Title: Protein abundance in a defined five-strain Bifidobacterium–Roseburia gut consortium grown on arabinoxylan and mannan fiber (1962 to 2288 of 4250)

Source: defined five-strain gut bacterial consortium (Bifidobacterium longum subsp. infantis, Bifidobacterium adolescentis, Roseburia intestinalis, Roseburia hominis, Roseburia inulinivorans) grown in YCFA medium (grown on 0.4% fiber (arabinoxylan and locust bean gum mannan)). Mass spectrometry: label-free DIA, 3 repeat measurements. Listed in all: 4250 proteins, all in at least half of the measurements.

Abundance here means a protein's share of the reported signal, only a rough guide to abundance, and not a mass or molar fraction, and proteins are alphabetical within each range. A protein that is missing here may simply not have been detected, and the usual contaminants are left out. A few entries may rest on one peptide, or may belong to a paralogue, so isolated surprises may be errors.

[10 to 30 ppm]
Cell division ATP-binding protein FtsE (A0AAQ2UFT6); HTH cro/C1-type domain-containing protein (A0AAQ2Z7T3); non-reducing end alpha-L-arabinofuranosidase (abfA) [A0AAQ2Z9K4]; ATP-dependent helicase/deoxyribonuclease subunit B (addB) [A0AAQ2Z7G9]; Alpha-galactosidase (agaSK_3) [C7G9C3]; asparaginase (ansA) [A0AAQ2UA09]; ABC transporter, permease protein (araQ_7) [C7G845]; Stage 0 sporulation protein A homolog (arlR) [C7G937]; V-type ATP synthase subunit C (atpC_2) [A0AAQ2UBW3]; Acetylxylan esterase (axeA1_2) [C7G9Q3]; Oxidoreductase (BAD_0095) [A0ZZJ3] from Bifidobacterium adolescentis.
6-phosphogluconate dehydrogenase (BAD_0197) [A0ZZU5] from Bifidobacterium adolescentis; Gluconokinase (BAD_0199) [A0ZZU7] from Bifidobacterium adolescentis; Myosin-crossreactive antigen (BAD_0379) [A1A0C7] from Bifidobacterium adolescentis; Widely conserved protein in universal stress protein family (BAD_0386) [A1A0D4] from Bifidobacterium adolescentis; Lipoprotein (BAD_0997) [A1A245] from Bifidobacterium adolescentis; Exo-alpha-(1->6)-L-arabinopyranosidase (BAD_1194) [A1A2P2] from Bifidobacterium adolescentis; UPF0210 protein BAD_1323 (BAD_1323) [A1A321] from Bifidobacterium adolescentis; UPF0237 protein BAD_1324 (BAD_1324) [A1A322] from Bifidobacterium adolescentis; Glutamate dehydrogenase (Blon_0011) [B7GSG9] from Bifidobacterium longum; Phosphoenolpyruvate carboxylase (Blon_0059) [B7GSL1] from Bifidobacterium longum; Nitrogen regulatory protein P-II (Blon_0224) [B7GTD0] from Bifidobacterium longum.
Amidohydrolase (Blon_0756) [B7GPY0] from Bifidobacterium longum; Pyridoxamine 5'-phosphate oxidase-related, FMN-binding (Blon_1007) [B7GQM3] from Bifidobacterium longum; Cytokinin riboside 5'-monophosphate phosphoribohydrolase (Blon_1704) [B7GSV0] from Bifidobacterium longum; Response regulator receiver and ANTAR domain protein (Blon_1744) [B7GSY9] from Bifidobacterium longum; Galactose-1-phosphate uridylyltransferase (Blon_2063) [B7GUI1] from Bifidobacterium longum; UDP-glucose 4-epimerase (Blon_2171) [B7GN76] from Bifidobacterium longum; Transcriptional antiterminator, BglG (Blon_2182) [B7GN87] from Bifidobacterium longum; Ketosynthase family 3 (KS3) domain-containing protein (Blon_2284) [B7GNI6] from Bifidobacterium longum; L-fuconate dehydratase (Blon_2340) [B7GNP2] from Bifidobacterium longum; Glycine/sarcosine N-methyltransferase (bsmA) [A0AAQ2UCQ3]; DNA-binding helix-turn-helix protein (C0FQW0).
Helix-turn-helix conjugative transposon-like domain-containing protein (C0FR03); Stage 0 sporulation protein A homolog (C0FWQ5); Uncharacterized protein (C0FZM0); DUF6472 domain-containing protein (C7GG41); RNA polymerase sigma factor CarQ (carQ) [A0AAQ2UC72]; Cellobiose phosphorylase (cbpA_2) [C7GFK3]; Catabolite control protein A (ccpA_8) [C7G9C1]; Endoglucanase A (celCCA) [A0AAQ2Z6W3]; beta-N-acetylhexosaminidase (chb) [A0AAQ2U7P6]; CRISPR system Cms protein Csm5 (csm5) [C7G6C3]; Cation-transporting ATPase E (ctpE) [A0AAQ2UDZ1].
NlpC/P60 family protein (cwlO) [C7G8Q3]; HTH-type transcriptional repressor CytR (cytR_1) [C7GG20]; HTH-type transcriptional repressor CytR (cytR_2) [C7G8Q8]; Diadenylate cyclase (dacA) [A0AAQ2Z6F6]; D-alanyl-D-alanine carboxypeptidase DacB (dacB_1) [C7GEA5]; D-alanyl-D-alanine carboxypeptidase DacB (dacB_3) [C7G966]; Peptide deformylase (def) [G2SXS8]; Dihydrofolate reductase (dfrD) [A0AAQ2UAR9]; Deoxyguanosinetriphosphate triphosphohydrolase-like protein (dgt) [C7GGM9]; D-aminoacyl-tRNA deacylase (dtd3) [C7GAN7]; tRNA-dihydrouridine synthase (dus_2) [C7G5P7].
Cobalt transport protein (ecfT) [C7G8K4]; Sugar transferase EpsL (epsL) [A0AAQ2UB58]; Esterase EstB (estB_2) [A0AAQ2UFM3]; ABC transporter, ATP-binding protein (ettA) [C7G619]; 3-oxoacyl-[acyl-carrier-protein] reductase FabG (fabG_2) [A0AAQ2UE05]; Ferredoxin (fdxC) [A1A044] from Bifidobacterium adolescentis; Fe(3+) dicitrate transport ATP-binding protein FecE (fecE) [C7G9W2]; ABC transporter, ATP-binding protein (fecE_3) [C7GBL3]; Flagellar hook-associated protein 3 (flgL) [A0AAQ2Z946]; Flagellar biosynthetic protein FlhB (flhB_2) [C7GGF7]; L-cystine-binding protein FliY (fliY) [A0AAQ2U9E2].
PTS system fructose-specific EIIABC component (fruA) [A0AAQ2UF93]; Ferric uptake regulation protein (fur_2) [C7GAI6]; Elongation factor G (fusA_1) [A0AAQ2UBU6]; Glutamyl-tRNA(Gln) amidotransferase subunit A (gatA) [B7GTU6] from Bifidobacterium longum; Glutamate dehydrogenase (gdhA) [A0ZZA6] from Bifidobacterium adolescentis; Glycerol uptake operon antiterminator regulatory protein (glpP) [C7GAT0]; Glycine--tRNA ligase (glyQS) [B7GQ21] from Bifidobacterium longum; Guanylate kinase (gmk_2) [A0AAQ2Z6J0]; Transcription elongation factor GreA (greA) [B7GTE2] from Bifidobacterium longum; Hydrogenase maturation GTPase HydF (hydF) [C7GES0]; Ketol-acid reductoisomerase (NADP(+)) (ilvC1) [A0ZZI0] from Bifidobacterium adolescentis.
Dihydroxy-acid dehydratase (ilvD) [G2T1D4]; DNA-binding helix-turn-helix protein (immR_5) [C7GAK8]; DNA-binding helix-turn-helix protein (immR_6) [C7G878]; ABC transporter, solute-binding protein (lacE) [C7GFI2]; Lipoprotein LipO (lipO_2) [A0AAQ2UBK3]; Branched-chain amino acid ABC transporter, permease protein (livH) [C7G7C7]; FCD domain protein (lldR) [C7GBL0]; ABC transporter, ATP-binding protein (lolD_1) [C7GB79]; Alpha amylase, catalytic domain protein (malL_1) [C7G6D5]; Multiple antibiotic resistance protein MarA (marA) [C7GFK2]; HAMP domain protein (mcp4_1) [C7G9S3].
Methyl-accepting chemotaxis protein 4 (mcp4_4) [C7GDG8]; Methyl-accepting chemotaxis protein 4 (mcp4_9) [A0AAQ2UF78]; 2-succinyl-6-hydroxy-2, 4-cyclohexadiene-1-carboxylate synthase (menH_1) [C7GB12]; tRNA uridine 5-carboxymethylaminomethyl modification enzyme MnmG (mnmG) [G2T617]; Molybdenum cofactor guanylyltransferase (mobA_6) [C7G969]; Molybdate-binding periplasmic protein (modA) [A0AAQ2U955]; ATP binding protein of ABC transporter for sugars (msiK) [A1A3U1] from Bifidobacterium adolescentis; UDP-N-acetylmuramoylalanine--D-glutamate ligase (murD) [G2SX35]; Glucosamine-6-phosphate deaminase (nagB) [B7GQA1] from Bifidobacterium longum; Bifunctional NAD(P)H-hydrate repair enzyme (nnrE) [G2T1L0]; Anaerobic ribonucleoside-triphosphate reductase-activating protein (nrdG) [C7GGN8].
Carboxynorspermidine decarboxylase (nspC) [C7GAJ8]; NAD(+) diphosphatase (nudC) [A0AAQ2UEA3]; Organic hydroperoxide resistance transcriptional regulator (ohrR) [A0AAQ2U8I9]; ABC transporter, ATP-binding protein (oppD_3) [C7GBM6]; cysteine-S-conjugate beta-lyase (patB_2) [C7GCF7]; Pyridoxal 5'-phosphate synthase subunit PdxS (pdxS) [B7GUB5] from Bifidobacterium longum; Pectinesterase (pemA) [C7GD23]; Peroxide-responsive repressor PerR (perR) [C7GAL9]; Polysaccharide biosynthesis protein (pglF) [C7G9F3]; GalNAc(5)-diNAcBac-PP-undecaprenol beta-1,3-glucosyltransferase (pglI) [A0AAQ2Z674]; Stage 0 sporulation protein A homolog (phoP_2) [C7GGG6].
histidine kinase (phoR_2) [C7GAM3]; DNA polymerase III PolC-type (polC_3) [A0AAQ2Z6X3]; UDP-4-amino-4-deoxy-L-arabinose--oxoglutarate aminotransferase (pseC) [C7G6U4]; Adenylosuccinate lyase (purB) [A1A0V2] from Bifidobacterium adolescentis; HTH-type transcriptional repressor PurR (purR_1) [C7GDZ0]; RNA polymerase-associated protein RapA (rapA) [C7GAU0]; Branched-chain amino acid ABC transporter, permease protein (rbsC) [C7G7C6]; DITP/XTP pyrophosphatase (rdgB_1) [C7GE03]; ATP-dependent DNA helicase RecQ (recQ) [A0AAQ2Z855]; Holliday junction resolvase RecU (recU) [G2SWS1]; Stage 0 sporulation protein A homolog (regX3_2) [C7GB77].
histidine kinase (resE_5) [C7G8E0]; Hydro-lyase, Fe-S type, tartrate/fumarate subfamily, alpha subunit (RHOM_00065) [G2SZG4]; Flagellar secretion chaperone FliS (RHOM_00655) [G2SZK4]; Hydrogenase maturation factor (RHOM_01430) [G2SZS4]; ABC transporter, ATP-binding protein (RHOM_01450) [G2SZS8]; Transcriptional regulator (RHOM_02035) [G2T0J7]; Methyltransferase (RHOM_02055) [G2T0K1]; Thioredoxin (RHOM_02140) [G2T0L8]; Phosphotransferase system, phosphocarrier protein HPr (RHOM_02500) [G2T1X8]; Homoserine dehydrogenase (RHOM_02640) [G2T006]; Proposed homoserine kinase (RHOM_02645) [G2T007].
Cyclic nucleotide-binding protein (RHOM_02915) [G2T0M3]; dITP/XTP pyrophosphatase (RHOM_02950) [G2T0N0]; ABC transporter domain-containing protein (RHOM_02985) [G2T0N7]; Binding-protein-dependent transport systems inner membrane component (RHOM_03020) [G2T0P4]; Cytidylate kinase-like family protein (RHOM_03065) [G2T0Q3]; 4Fe-4S ferredoxin-type domain-containing protein (RHOM_03075) [G2T0Q5]; 4-methyl-5(Beta-hydroxyethyl)-thiazole monophosphate synthesis protein (RHOM_03145) [G2T0R9]; GNAT family acetyltransferase (RHOM_03265) [G2T1Z0]; Flagellar Assembly Protein A N-terminal region domain-containing protein (RHOM_03375) [G2T212]; D-mannonate oxidoreductase (RHOM_03770) [G2T081]; C_GCAxxG_C_C family protein (RHOM_03875) [G2T0A2].
Alpha-1,4 glucan phosphorylase (RHOM_03995) [G2T0C6]; Hydrolases of HD superfamily protein (RHOM_04200) [G2T0W8]; DHH family phosphoesterase (RHOM_04250) [G2T0X8]; DUF4869 domain-containing protein (RHOM_04385) [G2T105]; Transcriptional regulator, BadM/Rrf2 family protein (RHOM_04630) [G2T2A1]; Addiction module toxin, RelE/StbE family protein (RHOM_05070) [G2T164]; YqeG family HAD IIIA-type phosphatase (RHOM_05105) [G2T171]; Ribose-5-phosphate isomerase B (RHOM_05110) [G2T172]; UPF0297 protein RHOM_05470 (RHOM_05470) [G2T2J0]; Beta-glucosidase (RHOM_05755) [G2SWI6]; Putative esterase (RHOM_05790) [G2SWJ3].
Alpha-glucuronidase Gh115A (RHOM_05795) [G2SWJ4]; Xylanase Y (RHOM_05800) [G2SWJ5]; Isopentenyl-diphosphate delta-isomerase (RHOM_05930) [G2SWM1]; Rhamnulokinase (RHOM_06065) [G2T1A2]; Putative R-2-hydroxyglutaryl-CoA dehydratase subunit/R-2-hydroxyglutaryl-CoA dehydratase activase (RHOM_06180) [G2T1C5]; Low specificity L-threonine aldolase (RHOM_06575) [G2T2P9]; asparaginase (RHOM_06580) [G2T2Q0]; Cytosine deaminase (RHOM_06675) [G2T2R9]; Uncharacterized protein (RHOM_06810) [G2T2U6]; Asp23/Gls24 family envelope stress response protein (RHOM_07260) [G2T3J4]; Mn-dependent transcriptional regulator (RHOM_07415) [G2SWS0].
Aluminum resistance protein (RHOM_07710) [G2T1I2]; Stage 0 sporulation protein A homolog (RHOM_07880) [G2T1L6]; DNA topoisomerase (RHOM_08580) [G2T3L5]; Farnesyl diphosphate synthase (RHOM_08835) [G2T3R4]; Asp23/Gls24 family envelope stress response protein (RHOM_08855) [G2T3R8]; Enoyl-CoA hydratase/isomerase (RHOM_09510) [G2SX99]; L-carnitine dehydratase/bile acid-inducible protein F (RHOM_09520) [G2SXA1]; Acetyl esterase (RHOM_09565) [G2SXB0]; Glutamyl aminopeptidase M42 family protein (RHOM_09730) [G2SXM0]; Putative Zn-finger-like protein, possible nucleic acid binding protein (RHOM_09875) [G2SXP9]; Cysteine desulfurase (RHOM_10190) [G2T355].
LacI family transcription regulator (RHOM_10765) [G2T3X5]; Aminotransferase (RHOM_10930) [G2SXD8]; PIN-like domain-containing protein (RHOM_11180) [G2SXI8]; Putative tRNA/rRNA methyltransferase (RHOM_11195) [G2SXJ1]; Cold shock protein (RHOM_11390) [G2SXW0]; LacI family transcriptional regulator (RHOM_11475) [G2SXX7]; Alpha-galactosidase (RHOM_11480) [G2SXX8]; Stage 0 sporulation protein A homolog (RHOM_11620) [G2SY06]; Efflux RND transporter periplasmic adaptor subunit (RHOM_11700) [G2SY22]; UDP-galactopyranose mutase (RHOM_11870) [G2T437]; Carbamoyl phosphate synthase-like protein (RHOM_11995) [G2T462].
Aminotransferase (RHOM_12265) [G2T573]; NAD-dependent epimerase/dehydratase (RHOM_12295) [G2T579]; Flagellar protein (RHOM_12420) [G2T5A4]; Flagellar basal-body rod protein FlgG (RHOM_12455) [G2T5B1]; ribonucleoside-diphosphate reductase (RHOM_12620) [G2SY44]; CRISPR-associated protein, Csd1 family (RHOM_12720) [G2SY64]; Dipeptidase (RHOM_12905) [G2SYA1]; site-specific DNA-methyltransferase (adenine-specific) (RHOM_13250) [G2T4F1]; Flotillin 2 (RHOM_13935) [G2SYE3]; Regulatory protein (RHOM_13940) [G2SYE4]; RelA/SpoT domain-containing protein (RHOM_14370) [G2T4L3].
Quinolinate synthase (RHOM_14835) [G2T5S7]; Chorismate--pyruvate lyase (RHOM_14945) [G2SYJ8]; ATPase associated with various cellular activities AAA_5 (RHOM_15065) [G2SYM2]; HAD-superfamily hydrolase (RHOM_15895) [G2T5X7]; Phosphonate ABC transporter, periplasmic phosphonate-binding protein (RHOM_15970) [G2T5Z2]; Threonylcarbamoyl-AMP synthase (RHOM_16090) [G2T616]; Aldose 1-epimerase (RHOM_16095) [G2SYR6]; Radical SAM domain-containing protein (RHOM_16215) [G2SYT8]; Stage 0 sporulation protein A homolog (RHOM_16875) [G2T540]; Beta-galactosidase trimerisation domain-containing protein (RIL182_00242) [A0AAQ2U7Y7]; Transposase (RIL182_00274) [C7G5P1].
ATPase/histidine kinase/DNA gyrase B/HSP90 domain protein (RIL182_00354) [C7GFW3]; GerMN domain-containing protein (RIL182_00362) [A0AAQ2U874]; Sulfatase N-terminal domain-containing protein (RIL182_00390) [A0AAQ2U9Q7]; SEC-C domain-containing protein (RIL182_00430) [C7GB58]; HEPN domain protein (RIL182_00593) [C7G5D0]; UPF0735 ACT domain-containing protein RIL182_00624 (RIL182_00624) [C7G594]; DNA-binding helix-turn-helix protein (RIL182_00648) [C7G555]; TIGR02680 family protein (RIL182_00681) [A0AAQ2Z6E1]; Glycogen synthase (RIL182_00758) [A0AAQ2UBN8]; Uncharacterized protein (RIL182_00767) [C7G9I0]; LICD family protein (RIL182_00775) [C7G9G9].
Endonuclease GajA/Old nuclease/RecF-like AAA domain-containing protein (RIL182_00788) [C7G9F2]; HTH cro/C1-type domain-containing protein (RIL182_00859) [A0AAQ2UAC6]; BIG2 domain-containing protein (RIL182_00866) [C7GDV8]; Bacterial group 3 Ig-like protein (RIL182_00909) [C7G8U2]; Pesticidal crystal protein Cry22Aa Ig-like domain-containing protein (RIL182_00910) [C7G8U1]; ATPase (RIL182_01046) [C7G6M0]; V-type ATP synthase subunit I (RIL182_01048) [A0AAQ2UAP8]; ATP-binding protein (RIL182_01104) [C7G6F5]; Phospholipase, patatin family (RIL182_01111) [C7G6E7]; protein adenylyltransferase (RIL182_01126) [C7G6C9]; ABC transporter ATP-binding protein (RIL182_01237) [C7GDT9].
Uncharacterized protein (RIL182_01246) [A0AAQ2UB90]; Type I restriction modification DNA specificity domain-containing protein (RIL182_01272) [A0AAQ2Z5U8]; DUF4238 domain-containing protein (RIL182_01342) [A0AAQ2UDE8]; ParB/Sulfiredoxin domain-containing protein (RIL182_01347) [C7GHA2]; HTH cro/C1-type domain-containing protein (RIL182_01433) [A0AAQ2UB73]; Metallo-beta-lactamase domain-containing protein (RIL182_01597) [C7G836]; ABC transporter, ATP-binding protein (RIL182_01605) [C7G826]; ATPase P (RIL182_01690) [A0AAQ2UB82]; ABC transporter ATP-binding protein (RIL182_01718) [C7GCB6]; ABC transporter, solute-binding protein (RIL182_01766) [C7GCG3]; DUF234 domain-containing protein (RIL182_01786) [A0AAQ2Z6B6].
Sporulation protein YtfJ (RIL182_01831) [C7G7K2]; HDIG domain protein (RIL182_01955) [C7GE84]; Prolow-density lipoprotein receptor-related protein 1-like beta-propeller domain-containing protein (RIL182_02147) [C7GFY5]; Flagellar biosynthesis protein FliO (RIL182_02190) [A0AAQ2UC93]; Catalase (RIL182_02217) [C7GBX6]; DUF4393 domain-containing protein (RIL182_02258) [C7GC19]; Uncharacterized protein (RIL182_02281) [C7GC38]; Uncharacterized protein (RIL182_02323) [C7GCU6]; Leucine-rich repeat domain-containing protein (RIL182_02674) [A0AAQ2Z788]; Immunity protein Imm33 domain-containing protein (RIL182_02749) [C7GHH0]; DUF7674 domain-containing protein (RIL182_02758) [A0AAQ2UE21].
GerMN domain-containing protein (RIL182_02805) [A0AAQ2UD94]; ABC transporter, solute-binding protein (RIL182_02809) [A0AAQ2Z7D3]; RNA methyltransferase, TrmH family (RIL182_02858) [C7GA49]; Glycosyltransferase RgtA/B/C/D-like domain-containing protein (RIL182_02897) [C7GAH6]; Peptidase S54 rhomboid domain-containing protein (RIL182_02935) [C7GAC7]; Lysozyme inhibitor LprI-like N-terminal domain-containing protein (RIL182_02962) [C7GA98]; Radical SAM core domain-containing protein (RIL182_02979) [A0AAQ2UEC8]; DUF4352 domain-containing protein (RIL182_03121) [A0AAQ2UEM7]; CarD-like/TRCF RNAP-interacting domain-containing protein (RIL182_03169) [A0AAQ2Z8I4]; Glycosyltransferase RgtA/B/C/D-like domain-containing protein (RIL182_03240) [C7G797]; Uncharacterized protein (RIL182_03260) [C7G7B8].
Peptidase C1A papain C-terminal domain-containing protein (RIL182_03294) [A0AAQ2UHF3]; LysM domain-containing protein (RIL182_03364) [A0AAQ2UF10]; RNA pseudouridylate synthase (RIL182_03458) [A0AAQ2UDR4]; Dynamin N-terminal domain-containing protein (RIL182_03525) [C7G869]; Caspase domain protein (RIL182_03557) [C7GG51]; Uncharacterized protein (RIL182_03579) [A0AAQ2UDP5]; Glycosyltransferase, group 1 family protein (RIL182_03719) [A0AAQ2UH68]; FlaG protein (RIL182_03734) [A0AAQ2UH77]; Uncharacterized protein (RIL182_03748) [A0AAQ2Z872]; beta-glucosidase (RIL182_03788) [C7GBP2]; MarR family transcriptional regulator (RIL182_03830) [C7GEM9].
Pyridoxamine 5'-phosphate oxidase family protein (RIL182_03839) [C7GEN8]; HAD hydrolase, family IA, variant 3 (RIL182_03869) [C7G5R2]; Dockerin type I repeat protein (RIL182_03902) [C7G5U7]; Nucleotidyltransferase domain protein (RIL182_03955) [C7G5G3]; Gylcosyl hydrolase 115 C-terminal domain-containing protein (RIL182_03961) [C7G5F6]; Tetratricopeptide repeat protein (RIL182_03968) [A0AAQ2UEE6]; Esterase PHB depolymerase (RIL182_04108) [C7G903]; YARHG domain-containing protein (RIL182_04135) [C7GCM8]; DUF4446 family protein (RIL182_04143) [A0AAQ2Z8R3]; Ion-translocating oxidoreductase complex subunit E (rnfE) [C7GDH2]; Ribonuclease G (rng) [C7G7S7].
Ribonuclease P protein component (rnpA) [C7GCK8]; UPF0297 protein ROSEINA2194_01033 (ROSEINA2194_01033) [C0FQM9]; Transcriptional regulator, Spx/MgsR family (ROSEINA2194_01684) [C0FSG8]; Uncharacterized protein (ROSEINA2194_02542) [C0FUX1]; S1 RNA binding domain protein (ROSEINA2194_02996) [C0FW69]; Uncharacterized protein (ROSEINA2194_03038) [C0FWB1]; 6-O-methylguanine DNA methyltransferase, DNA binding domain protein (ROSEINA2194_03135) [C0FWK8]; M18 family aminopeptidase (ROSEINA2194_03469) [C0FXI9]; Cyclic di-GMP phosphodiesterase response regulator RpfG (rpfG_2) [C7GDX0]; Cyclic di-GMP phosphodiesterase response regulator RpfG (rpfG_8) [C7GCM1]; Ribose-5-phosphate isomerase A (rpiA) [B7GN96] from Bifidobacterium longum.
DNA-directed RNA polymerase subunit beta (rpoB) [B7GUG7] from Bifidobacterium longum; Zinc metalloprotease (rseP) [C7GFY1]; Ribosomal RNA small subunit methyltransferase A (rsmA) [G2SZI1]; Pseudouridine synthase (rsuA) [A0AAQ2UAT8]; Selenide, water dikinase (selD) [C7GB20]; Transcriptional regulator SlyA (slyA_3) [C7G7Y9]; Transcriptional regulator SlyA (slyA_4) [A0AAQ2UAS8]; Stage IV sporulation protein A (spoIVA) [C7G841]; Penicillin-binding protein, transpeptidase domain protein (spoVD_1) [C7G7X5]; Stage 0 sporulation protein A homolog (srrA_8) [C7GG58]; Resolvase, N-terminal domain protein (tnpR_3) [C7GCW1].
tRNA (guanine-N(1)-)-methyltransferase (trmD) [C7GEV2]; Thioredoxin (trxA2) [A1A347] from Bifidobacterium adolescentis; PP-loop family protein (ttcA_1) [C7GEC0]; Uridine kinase (udk) [G2T3M4]; UvrABC system protein B (uvrB) [A0AAQ2UB10]; Stage 0 sporulation protein A homolog (walR_2) [C7GFS0]; Glycosyltransferase, group 2 family protein (wbbL_1) [C7G9E7]; Xylosidase/arabinosidase (xylA_2) [C7G925]; Beta-xylanase (xynA_2) [A0AAQ2Z8D8]; Acylphosphatase (yccX) [A0AAQ2Z5X3]; Bacterial stress protein (yceD_1) [C7G897].
NADP-dependent 3-hydroxy acid dehydrogenase YdfG (ydfG) [A0AAQ2Z7P9]; IMPACT family member YigZ (yigZ) [A0AAQ2UBH0]; Spore protein YkvP (ykvP_5) [C7GBG9]; Flagellum site-determining protein YlxH (ylxH) [A0AAQ2Z7Q8]; L-methionine sulfoximine/L-methionine sulfone acetyltransferase (yncA) [A0AAQ2Z886]; Stage 0 sporulation protein A homolog (ypdB_3) [C7G8M1]; ABC transporter ATP-binding protein YxdL (yxdL_1) [C7G5R4]; ABC transporter ATP-binding protein YxlF (yxlF_2) [C7G7Z3].